PC 16:0_22:1

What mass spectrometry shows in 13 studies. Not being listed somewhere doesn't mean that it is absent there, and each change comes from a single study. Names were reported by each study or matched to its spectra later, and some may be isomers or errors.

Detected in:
  MIA PaCa-2 cells (Homo sapiens) | 2 studies
  17CM98 cells (Canis lupus familiaris) | 1 study
  Abram cells (Canis lupus familiaris) | 1 study
  Angus cells (Canis lupus familiaris) | 1 study
  Bliley cells (Canis lupus familiaris) | 1 study
  C2 cells (Canis lupus familiaris) | 1 study
  CML10C2 cells (Canis lupus familiaris) | 1 study
  CML6M cells (Canis lupus familiaris) | 1 study
  CMT12 cells (Canis lupus familiaris) | 1 study
  CMT27 cells (Canis lupus familiaris) | 1 study
  CTAC cells (Canis lupus familiaris) | 1 study
  Cindy-HSA cells (Canis lupus familiaris) | 1 study
  D17 cells (Canis lupus familiaris) | 1 study
  DH82 cells (Canis lupus familiaris) | 1 study
  Den-HSA cells (Canis lupus familiaris) | 1 study
  Gracie cells (Canis lupus familiaris) | 1 study
  HMPOS cells (Canis lupus familiaris) | 1 study
  Jones cells (Canis lupus familiaris) | 1 study
  Kinsey cells (Canis lupus familiaris) | 1 study
  McKinley cells (Canis lupus familiaris) | 1 study
  Moresco cells (Canis lupus familiaris) | 1 study
  Nike cells (Canis lupus familiaris) | 1 study
  OS24 cells (Canis lupus familiaris) | 1 study
  OSA8 cells (Canis lupus familiaris) | 1 study
  PARKS cells (Canis lupus familiaris) | 1 study
  SB cells (Canis lupus familiaris) | 1 study
  STSA-1 cells (Canis lupus familiaris) | 1 study
  Tyler1 cells (Canis lupus familiaris) | 1 study
  Tyler2 cells (Canis lupus familiaris) | 1 study
  Yamane cells (Canis lupus familiaris) | 1 study
  skeletal muscle (Danio rerio) | 1 study
  tongue (Homo sapiens) | 1 study
  A375 cells (Homo sapiens) | 1 study
  MCF-7 cells (Homo sapiens) | 1 study
  T-47D cells (Homo sapiens) | 1 study
  A549 cells (Homo sapiens) | 1 study
  PANC-1 cells (Homo sapiens) | 1 study
  Hep3B cells (Homo sapiens) | 1 study
  dorsolateral prefrontal cortex (Homo sapiens) | 1 study
  bone marrow-derived macrophages (Mus musculus) | 1 study
  embryonic fibroblasts (Mus musculus) | 1 study
  liver (Mus musculus) | 1 study

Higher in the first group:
  ranolazine vs no ranolazine, in vemurafenib-resistant cells — human A375 melanoma cells — 2.6-fold (n=4)
  doxycycline vs no doxycycline, full-length NRF2 construct — human A549 lung cancer cells with doxycycline-inducible NRF2 shRNA and rescue construct — 1.8-fold (n=4)
  full-length NRF2 vs luciferase construct, both with doxycycline — human A549 lung cancer cells with doxycycline-inducible NRF2 shRNA and rescue construct — 1.8-fold (n=4)
  TLR3 ligand (24 h) vs untreated — bone marrow-derived macrophages differentiated in culture from C57BL/6J mice — 1.8-fold (n=4)
  TLR4 ligand (24 h) vs untreated — bone marrow-derived macrophages differentiated in culture from C57BL/6J mice — 1.9-fold (n=4)
  TLR7 ligand (24 h) vs untreated — bone marrow-derived macrophages differentiated in culture from C57BL/6J mice — 1.6-fold (n=4)
  TLR9 ligand (24 h) vs untreated — bone marrow-derived macrophages differentiated in culture from C57BL/6J mice — 1.5-fold (n=4); this study has 5 more such comparisons

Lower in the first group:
  vemurafenib-resistant vs parental — human A375 melanoma cells — 1.7-fold (n=4)
  giredestrant (1 nM, 7 days) vs DMSO — human T-47D breast cancer cells — 1.6-fold (n=4)
  giredestrant plus palbociclib (7 days) vs DMSO — human T-47D breast cancer cells — 2.5-fold (n=4)